# PAICS, PurE domain-containing protein in Equus caballus [A0A9L0S927]

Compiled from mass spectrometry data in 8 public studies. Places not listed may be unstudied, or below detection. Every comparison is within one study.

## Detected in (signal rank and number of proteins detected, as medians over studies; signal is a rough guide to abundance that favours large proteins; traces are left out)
  articular cartilage — #300 of 3000 (1 study)
  endometrium — #320 of 2000 (1 study)
  right ventricle — #580 of 4600 (1 study)
  uterine fluid — #160 of 360 (1 study)
  right atrium — #550 of 3900 (2 studies, 500 to 600)
  superficial digital flexor tendon — #610 of 4600 (1 study)
  left ventricle — #600 of 3600 (2 studies, 580 to 610)
  myofibroblasts — #580 of 3200 (1 study)
  left atrium — #580 of 3100 (3 studies, 440 to 590)
  common digital extensor tendon — #670 of 3800 (1 study)
  deep digital flexor tendon — #820 of 3900 (1 study)